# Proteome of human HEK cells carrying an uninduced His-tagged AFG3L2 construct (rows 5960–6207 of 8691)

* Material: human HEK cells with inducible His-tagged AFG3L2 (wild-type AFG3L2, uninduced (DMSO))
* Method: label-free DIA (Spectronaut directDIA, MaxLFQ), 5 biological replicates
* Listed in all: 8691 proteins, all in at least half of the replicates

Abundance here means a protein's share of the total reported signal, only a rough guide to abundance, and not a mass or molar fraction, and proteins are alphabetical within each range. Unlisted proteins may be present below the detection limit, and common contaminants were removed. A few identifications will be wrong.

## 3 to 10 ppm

| Symbol | Protein name |
| --- | --- |
| ABCA3 | Phospholipid-transporting ATPase ABCA3 |
| ADCY6 | Adenylate cyclase type 6 |
| AHR | Aryl hydrocarbon receptor |
| AKAP5 | A-kinase anchor protein 5 |
| ALG13 | UDP-N-acetylglucosamine transferase subunit ALG13 |
| AMMECR1L | AMMECR1-like protein |
| AMOT | Angiomotin |
| ANTXR2 | Anthrax toxin receptor 2 |
| APBA3 | Amyloid-beta A4 precursor protein-binding family A member 3 |
| ARHGAP22 | Rho GTPase-activating protein 22 |
| ARHGAP29 | Rho GTPase-activating protein 29 |
| ARHGEF25 | Rho guanine nucleotide exchange factor 25 |
| ARL15 | ADP-ribosylation factor-like protein 15 |
| ARMC10 | Armadillo repeat-containing protein 10 |
| ASAP2 | Arf-GAP with SH3 domain, ANK repeat and PH domain-containing protein 2 |
| ASTE1 | Single-strand DNA endonuclease ASTE1 |
| ATF7 | Cyclic AMP-dependent transcription factor ATF-7 |
| ATP23 | Mitochondrial inner membrane protease ATP23 homolog |
| BACH1 | Transcription regulator protein BACH1 |
| BCAP29 | B-cell receptor-associated protein 29 |
| BLTP3B | Bridge-like lipid transfer protein family member 3B |
| BLZF1 | Golgin-45 |
| BMP7 | Bone morphogenetic protein 7 |
| BRAF | Serine/threonine-protein kinase B-raf |
| BRCA1 | Breast cancer type 1 susceptibility protein |
| BRF2 | Transcription factor IIIB 50 kDa subunit |
| BSCL2 | Seipin |
| BTBD9 | BTB/POZ domain-containing protein 9 |
| BTD | Biotinidase |
| C3orf38 | Uncharacterized protein C3orf38 |
| CALCOCO2 | Calcium-binding and coiled-coil domain-containing protein 2 |
| CAPG | Macrophage-capping protein |
| CCDC174 | Coiled-coil domain-containing protein 174 |
| CCDC82 | Coiled-coil domain-containing protein 82 |
| CCDC88C | Protein Daple |
| CCNYL1 | Cyclin-Y-like protein 1 |
| CCPG1 | Cell cycle progression protein 1 |
| CD109 | CD109 antigen |
| CD44 | CD44 antigen |
| CDIN1 | CDAN1-interacting nuclease 1 |
| CDK11A | Cyclin-dependent kinase 11A |
| CDR2L | Cerebellar degeneration-related protein 2-like |
| CENPQ | Centromere protein Q |
| CEP120 | Centrosomal protein of 120 kDa |
| CEP20 | Centrosomal protein 20 |
| CEP78 | Centrosomal protein of 78 kDa |
| CEP83 | Centrosomal protein of 83 kDa |
| CEP95 | Centrosomal protein of 95 kDa |
| CFAP36 | Cilia- and flagella-associated protein 36 |
| CHD6 | Chromodomain-helicase-DNA-binding protein 6 |
| CHD9 | Chromodomain-helicase-DNA-binding protein 9 |
| CHRNA5 | Neuronal acetylcholine receptor subunit alpha-5 |
| CKAP2L | Cytoskeleton-associated protein 2-like |
| CKS2 | Cyclin-dependent kinases regulatory subunit 2 |
| CNBP | CCHC-type zinc finger nucleic acid binding protein |
| CNTNAP1 | Contactin-associated protein 1 |
| COL4A5 | Collagen alpha-5(IV) chain |
| COL6A2 | Collagen alpha-2(VI) chain |
| COMMD2 | COMM domain-containing protein 2 |
| COQ8B | Atypical kinase COQ8B, mitochondrial |
| CRACD | Capping protein-inhibiting regulator of actin dynamics |
| CRAT | Carnitine O-acetyltransferase |
| CRY1 | Cryptochrome-1 |
| CTTNBP2 | Cortactin-binding protein 2 |
| CUEDC1 | CUE domain-containing protein 1 |
| CYP2S1 | Cytochrome P450 2S1 |
| DDX59 | Probable ATP-dependent RNA helicase DDX59 |
| DLG5 | Disks large homolog 5 |
| DNAJB5 | DnaJ homolog subfamily B member 5 |
| DNM3 | Dynamin-3 |
| DOCK6 | Dedicator of cytokinesis protein 6 |
| E2F5 | Transcription factor E2F5 |
| ELF1 | ETS-related transcription factor Elf-1 |
| ELK1 | ETS domain-containing protein Elk-1 |
| EPHX2 | Bifunctional epoxide hydrolase 2 |
| EPM2AIP1 | EPM2A-interacting protein 1 |
| ERBB2 | Receptor tyrosine-protein kinase erbB-2 |
| ERCC1 | DNA excision repair protein ERCC-1 |
| ERN1 | Serine/threonine-protein kinase/endoribonuclease IRE1 |
| ESCO1 | N-acetyltransferase ESCO1 |
| EVI5L | EVI5-like protein |
| EXOSC3 | Exosome complex component RRP40 |
| FAM118B | Protein FAM118B |
| FAM234A | Protein FAM234A |
| FAM53C | Protein FAM53C |
| FAM76A | Protein FAM76A |
| FAM83B | Protein FAM83B |
| FANCA | Fanconi anemia group A protein |
| FANCB | Fanconi anemia group B protein |
| FASTKD3 | FAST kinase domain-containing protein 3, mitochondrial |
| FBH1 | F-box DNA helicase 1 |
| FCHSD2 | F-BAR and double SH3 domains protein 2 |
| FGD1 | FYVE, RhoGEF and PH domain-containing protein 1 |
| FIG4 | Polyphosphoinositide phosphatase |
| FLCN | Folliculin |
| FPGT | Fucose-1-phosphate guanylyltransferase |
| FRMD8 | FERM domain-containing protein 8 |
| FTH1 | Ferritin heavy chain |
| FUT11 | GDP-fucose protein O-fucosyltransferase 4 |
| GNB5 | Guanine nucleotide-binding protein subunit beta-5 |
| GPBP1 | Vasculin |
| GTF2IRD1 | General transcription factor II-I repeat domain-containing protein 1 |
| HELZ2 | 3'-5' exoribonuclease HELZ2 |
| HGFAC | Hepatocyte growth factor activator serine protease |
| HGSNAT | Heparan-alpha-glucosaminide N-acetyltransferase |
| HMGCR | 3-hydroxy-3-methylglutaryl-coenzyme A reductase |
| HOXC13 | Homeobox protein Hox-C13 |
| HPS5 | BLOC-2 complex member HPS5 |
| HSPA1L | Heat shock 70 kDa protein 1-like |
| ICA1L | Islet cell autoantigen 1-like protein |
| ICE1 | Little elongation complex subunit 1 |
| IQSEC2 | IQ motif and SEC7 domain-containing protein 2 |
| IRF5 | Interferon regulatory factor 5 |
| KAT2B | Histone acetyltransferase KAT2B |
| KIAA1549 | UPF0606 protein KIAA1549 |
| KIF13A | Kinesin-like protein KIF13A |
| KLHL12 | Kelch-like protein 12 |
| KLHL8 | Kelch-like protein 8 |
| LIPT2 | Octanoyl-[acyl-carrier-protein]:protein N-octanoyltransferase LIPT2, mitochondrial |
| LRP1 | Prolow-density lipoprotein receptor-related protein 1 |
| LRP8 | Low-density lipoprotein receptor-related protein 8 |
| LRRC45 | Leucine-rich repeat-containing protein 45 |
| LRRC4B | Leucine-rich repeat-containing protein 4B |
| MAB21L1 | Putative nucleotidyltransferase MAB21L1 |
| MANBA | Beta-mannosidase |
| MANEA | Glycoprotein endo-alpha-1,2-mannosidase |
| MAP2 | Microtubule-associated protein 2 |
| MAPK8IP2 | C-Jun-amino-terminal kinase-interacting protein 2 |
| MARCHF6 | E3 ubiquitin-protein ligase MARCHF6 |
| MBTD1 | MBT domain-containing protein 1 |
| MGAT2 | Alpha-1,6-mannosyl-glycoprotein 2-beta-N-acetylglucosaminyltransferase |
| MGMT | Methylated-DNA--protein-cysteine methyltransferase |
| MKS1 | Tectonic-like complex member MKS1 |
| MLYCD | Malonyl-CoA decarboxylase, mitochondrial |
| MON1B | Vacuolar fusion protein MON1 homolog B |
| MPND | MPN domain-containing protein |
| MT-ND4 | NADH-ubiquinone oxidoreductase chain 4 |
| MTMR10 | Myotubularin-related protein 10 |
| MTRES1 | Mitochondrial transcription rescue factor 1 |
| MTX3 | Metaxin-3 |
| MXI1 | Max-interacting protein 1 |
| NCKAP5L | Nck-associated protein 5-like |
| NDRG2 | Protein NDRG2 |
| NDRG4 | Protein NDRG4 |
| NFKB2 | Nuclear factor NF-kappa-B p100 subunit |
| NHEJ1 | Non-homologous end-joining factor 1 |
| NPRL3 | GATOR1 complex protein NPRL3 |
| NR1H2 | Oxysterols receptor LXR-beta |
| OBI1 | ORC ubiquitin ligase 1 |
| OGFRL1 | Opioid growth factor receptor-like protein 1 |
| OTUD3 | OTU domain-containing protein 3 |
| PANK1 | Pantothenate kinase 1 |
| PARK7 | Parkinson disease protein 7 |
| PDCD7 | Programmed cell death protein 7 |
| PDP2 | [Pyruvate dehydrogenase [acetyl-transferring]]-phosphatase 2, mitochondrial |
| PEDS1 | Plasmanylethanolamine desaturase 1 |
| PHF12 | PHD finger protein 12 |
| PKN3 | Serine/threonine-protein kinase N3 |
| PLCB4 | 1-phosphatidylinositol 4,5-bisphosphate phosphodiesterase beta-4 |
| PLEKHF2 | Pleckstrin homology domain-containing family F member 2 |
| PLEKHG4 | Puratrophin-1 |
| PMF1 | Polyamine-modulated factor 1 |
| POLR3D | DNA-directed RNA polymerase III subunit RPC4 |
| POTEI | POTE ankyrin domain family member I |
| PPP1R15B | Protein phosphatase 1 regulatory subunit 15B |
| PPP1R18 | Phostensin |
| PRKAR1B | cAMP-dependent protein kinase type I-beta regulatory subunit |
| PRMT7 | Protein arginine N-methyltransferase 7 |
| PRRC1 | Protein PRRC1 |
| PRXL2B | Prostamide/prostaglandin F synthase |
| PTPMT1 | Phosphatidylglycerophosphatase and protein-tyrosine phosphatase 1 |
| PTPRD | Receptor-type tyrosine-protein phosphatase delta |
| RAPGEF2 | Rap guanine nucleotide exchange factor 2 |
| RBPJ | Recombining binding protein suppressor of hairless |
| RC3H1 | Roquin-1 |
| RHOB | Rho-related GTP-binding protein RhoB |
| RITA1 | RBPJ-interacting and tubulin-associated protein 1 |
| RNF41 | E3 ubiquitin-protein ligase NRDP1 |
| RUSF1 | RUS family member 1 |
| SAMD9 | Sterile alpha motif domain-containing protein 9 |
| SEMA3C | Semaphorin-3C |
| SERPINE2 | Glia-derived nexin |
| SINHCAF | SIN3-HDAC complex-associated factor |
| SLC26A11 | Sodium-independent sulfate anion transporter |
| SLC27A3 | Long-chain fatty acid transport protein 3 |
| SLC38A9 | Neutral amino acid transporter 9 |
| SLFN5 | Schlafen family member 5 |
| SNAPC2 | snRNA-activating protein complex subunit 2 |
| SNX15 | Sorting nexin-15 |
| SORD | Sorbitol dehydrogenase |
| SPATA2 | Spermatogenesis-associated protein 2 |
| SPATS2 | Spermatogenesis-associated serine-rich protein 2 |
| SPPL2A | Signal peptide peptidase-like 2A |
| ST3GAL2 | CMP-N-acetylneuraminate-beta-galactosamide-alpha-2,3-sialyltransferase 2 |
| ST3GAL4 | CMP-N-acetylneuraminate-beta-galactosamide-alpha-2,3-sialyltransferase 4 |
| STK35 | Serine/threonine-protein kinase 35 |
| STX18 | Syntaxin-18 |
| STX2 | Syntaxin-2 |
| STX8 | Syntaxin-8 |
| TBC1D20 | TBC1 domain family member 20 |
| TBC1D31 | TBC1 domain family member 31 |
| TBCK | TBC domain-containing protein kinase-like protein |
| TBX18 | T-box transcription factor TBX18 |
| TCEANC2 | Transcription elongation factor A N-terminal and central domain-containing protein 2 |
| TCF19 | Transcription factor 19 |
| TCF4 | Transcription factor 4 |
| THAP12 | 52 kDa repressor of the inhibitor of the protein kinase |
| TIFA | TRAF-interacting protein with FHA domain-containing protein A |
| TLN2 | Talin-2 |
| TMED3 | Transmembrane emp24 domain-containing protein 3 |
| TMEM132E | Transmembrane protein 132E |
| TMEM39B | Transmembrane protein 39B |
| TMEM63B | Mechanosensitive cation channel TMEM63B |
| TMEM94 | Transmembrane protein 94 |
| TNKS | Poly [ADP-ribose] polymerase tankyrase-1 |
| TNPO2 | Transportin-2 |
| TNRC6C | Trinucleotide repeat-containing gene 6C protein |
| TOGARAM1 | TOG array regulator of axonemal microtubules protein 1 |
| TPCN1 | Two pore channel protein 1 |
| TRIM38 | E3 ubiquitin-protein ligase TRIM38 |
| TRIM5 | Tripartite motif-containing protein 5 |
| TRMT44 | Probable tRNA (uracil-O(2)-)-methyltransferase |
| TXNL4B | Thioredoxin-like protein 4B |
| TYRO3 | Tyrosine-protein kinase receptor TYRO3 |
| UBE2R2 | Ubiquitin-conjugating enzyme E2 R2 |
| UFC1 | Ubiquitin-fold modifier-conjugating enzyme 1 |
| USP25 | Ubiquitin carboxyl-terminal hydrolase 25 |
| USP42 | Ubiquitin carboxyl-terminal hydrolase 42 |
| VAV3 | Guanine nucleotide exchange factor VAV3 |
| VDR | Vitamin D3 receptor |
| VPS13D | Intermembrane lipid transfer protein VPS13D |
| VPS54 | Vacuolar protein sorting-associated protein 54 |
| WDR19 | WD repeat-containing protein 19 |
| WEE1 | Wee1-like protein kinase |
| WHR1 | Winged helix repair factor 1 |
| WIPF1 | WAS/WASL-interacting protein family member 1 |
| WNK3 | Serine/threonine-protein kinase WNK3 |
| ZBTB24 | Zinc finger and BTB domain-containing protein 24 |
| ZBTB44 | Zinc finger and BTB domain-containing protein 44 |
| ZFHX4 | Zinc finger homeobox protein 4 |
| ZNF234 | Zinc finger protein 234 |
| ZNF250 | Zinc finger protein 250 |
| ZNF260 | Zinc finger protein 260 |
| ZNF316 | Zinc finger protein 316 |
| ZNF536 | Zinc finger protein 536 |
| ZNF567 | Zinc finger protein 567 |
| ZNHIT3 | Zinc finger HIT domain-containing protein 3 |
| ZWINT | Outer kinetochore KNL1 complex subunit ZWINT |